== Membrane lipid species in whole RAW 264.7 mouse macrophages under basal culture ==

RAW 264.7 is a mouse macrophage-like cell line commonly used to study inflammation and innate immune signalling. Here unstimulated cells received vehicle for 24 h and whole-cell lipid extracts were profiled class by class for glycerophospholipids, sphingolipids, sterols and prenols.

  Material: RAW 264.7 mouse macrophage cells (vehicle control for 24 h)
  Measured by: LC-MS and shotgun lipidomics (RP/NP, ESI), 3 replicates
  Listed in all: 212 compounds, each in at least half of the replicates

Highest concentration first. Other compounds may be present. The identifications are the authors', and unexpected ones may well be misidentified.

Rank,Metabolite
1,Cholesterol
2,SM 18:1;O2/16:0
3,PC 36:2
4,PE 36:2
5,PC 36:1
6,Coenzyme Q9
7,PE 38:4
8,PE P-38:4 or PE O-38:5
9,SM 18:1;O2/24:1
10,PE 34:1
11,PC 32:1
12,PS 36:1
13,PC 34:1
14,PE 38:3
15,PC 38:6
16,PG 36:2
17,PE 36:1
18,PE 38:5
19,SM 18:1;O2/24:0
20,PC 40:6
21,PE P-38:2 or PE O-38:3
22,PE P-36:1 or PE O-36:2
23,PE P-36:4 or PE O-36:5
24,PG 38:3
25,PE 38:0
26,PC 40:7
27,PE P-36:3 or PE O-36:4
28,PG 38:2
29,PE 34:2
30,PE P-36:2 or PE O-36:3
31,PE 36:0
32,PC 32:0
33,PC 34:2
34,PC 38:2
35,PE O-38:2
36,PE 36:3
37,PE 40:6
38,PE 36:4
39,PC 38:5
40,PE O-32:0
41,PE 40:5
42,PC 34:0
43,SM 18:0;O2/16:0
44,PC 42:2
45,PE 38:2
46,PC O-36:5 or PC P-36:4
47,PC 38:0
48,PC 42:1
49,SM 18:1;O2/22:0
50,PG 38:4
51,PG 36:1
52,PE 38:1
53,PC P-36:1 or PC O-36:2
54,PG 36:3
55,PC 38:4
56,PE O-36:1
57,PC 36:3
58,PE 40:4
59,PS 38:4
60,PS 34:1
61,PA 32:0
62,PS 36:2
63,PG 40:7
64,PC 40:1
65,6alpha-Hydroxycholestanol
66,PS 40:6
67,PS 36:0
68,Desmosterol
69,PE 34:0
70,PG 34:1
71,PE 38:6
72,PG 40:6
73,PC 36:4
74,PC 32:2
75,PA 34:0
76,PC 38:1
77,PC 36:0
78,PS 40:5
79,PS 38:3
80,Coenzyme Q10
81,PE 32:0
82,PA 36:1
83,CL 70:4
84,PE O-38:1
85,SM 18:1;O2/18:0
86,PG 38:5
87,PA 34:1
88,PC O-38:5
89,PC 40:4
90,SM 18:0;O2/24:1
91,PG 40:5
92,CL 68:4
93,PG 34:2
94,PC P-36:2 or PC O-36:3
95,PG 38:1
96,CL 70:5
97,Cer 18:1;O2/16:0
98,PS 38:2
99,PA 38:3
100,PG 40:4
101,PS 40:4
102,PG 40:3
103,PA 40:6
104,PC 40:2
105,CL 72:5
106,PA 36:2
107,PS 38:1
108,PA 36:0
109,PS 38:5
110,PS 40:3
111,PA 40:3
112,PA 40:4
113,HexCer 18:1;O2/16:0
114,HexCer 18:1;O2/24:0
115,CL 72:4
116,SM 18:1;O2/20:0
117,PS 36:4
118,7-Dehydrocholesterol
119,PS 40:0
120,PC 28:0
121,7-Ketocholesterol
122,PA 38:5
123,PG 34:0
124,CL 72:6
125,PA 32:1
126,PG 40:2
127,PI 38:3
128,PA 30:1
129,PS 40:1
130,PA 38:4
131,HexCer 18:1;O2/22:0
132,PS 40:2
133,PI 38:4
134,PC 34:3
135,CL 68:5
136,PS 34:2
137,PS 42:3
138,PS 42:4
139,PS 34:0
140,Cer 18:1;O2/24:1
141,PA 40:0
142,HexCer 18:1;O2/24:1
143,Cer 18:1;O2/24:0
144,PG 32:1
145,CL 70:6
146,PS 42:1
147,PI 34:1
148,SM 18:0;O2/18:0
149,PI 36:2
150,CL 66:4
151,27-Hydroxycholesterol
152,PA 34:2
153,CL 72:7
154,SM 18:1;O2/26:1
155,SM 18:0;O2/22:0
156,"24,25-Epoxycholesterol"
157,SM 18:0;O2/20:0
158,SM 18:0;O2/24:0
159,PA 38:2
160,PI 36:1
161,PG 32:0
162,PS 42:2
163,Lanosterol
164,Cer 18:1;O2/22:0
165,CL 66:3
166,PI 36:4
167,Cer 18:1;O2/18:0
168,PI 38:2
169,7alpha-Hydroxycholesterol
170,SM 18:1;O2/26:0
171,PG 34:3
172,PI 36:0
173,PI 36:5
174,4beta-Hydroxycholesterol
175,PI 38:5
176,Cholestenone
177,SM 18:0;O2/26:1
178,Cer 18:0;O2/16:0
179,PI 36:3
180,HexCer 18:1;O2/18:0
181,25-Hydroxycholesterol
182,Dolichol-18
183,Cer 18:1;O2/26:0
184,PI 40:5
185,Cer 18:1;O2/20:0
186,HexCer 18:1;O2/20:0
187,Dolichol-19
188,PI 40:7
189,PI 40:3
190,CL 66:2
191,PI 40:4
192,SM 18:0;O2/26:0
193,PI 40:6
194,HexCer 18:0;O2/16:0
195,Cer 18:1;O2/26:1
196,Cer 18:0;O2/18:0
197,Cer 18:0;O2/24:0
198,Cer 18:0;O2/24:1
199,Cer 18:0;O2/22:0
200,Cer 18:0;O2/26:0
201,Cer 18:0;O2/20:0
202,HexCer 18:1;O2/26:1
203,HexCer 18:1;O2/26:0
204,Dolichol-20
205,HexCer 18:0;O2/24:0
206,HexCer 18:0;O2/22:0
207,Cer 18:0;O2/26:1
208,HexCer 18:0;O2/24:1
209,HexCer 18:0;O2/18:0
210,HexCer 18:0;O2/20:0
211,HexCer 18:0;O2/26:0
212,HexCer 18:0;O2/26:1

Cholesterol leads the list, followed by sphingomyelin with a palmitoyl chain and oleate-rich PC and PE species such as 36:2 and 36:1. Coenzyme Q9, the main ubiquinone of mice, ranks unusually high for a lipid of the respiratory chain. Phosphatidylinositol species rank unusually low for macrophage membranes, which probably reflects the assay, so comparisons between lipid classes should be made with care.